**Hem (Membrane-associated protein Hem) in Drosophila melanogaster**

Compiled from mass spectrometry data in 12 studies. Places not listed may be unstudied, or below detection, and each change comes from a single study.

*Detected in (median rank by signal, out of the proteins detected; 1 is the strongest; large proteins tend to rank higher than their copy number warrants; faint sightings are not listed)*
S2R+ cells | rank 430 of 4200 (1 study)
head | rank 1100 of 4600 (4 studies, 470 to 1500)
midgut | rank 1200 of 1900 (2 studies, 960 to 1500)
preblastoderm embryo extract | rank 1600 of 2500 (1 study)
prepupa | rank 2700 of 6900 (1 study)
larva | rank 2400 of 5000 (1 study)
testis | rank 2600 of 5700 (1 study)

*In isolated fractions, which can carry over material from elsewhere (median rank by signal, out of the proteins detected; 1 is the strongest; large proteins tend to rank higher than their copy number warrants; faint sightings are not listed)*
S2 cells, lipid droplets | rank 580 of 4100 (1 study)

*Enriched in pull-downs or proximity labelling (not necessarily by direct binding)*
MIM-Emerald pull-down vs yw control pull-down, in anti-GFP pull-downs from salivary glands of third instar Drosophila melanogaster larvae: 8.1-fold (n=4)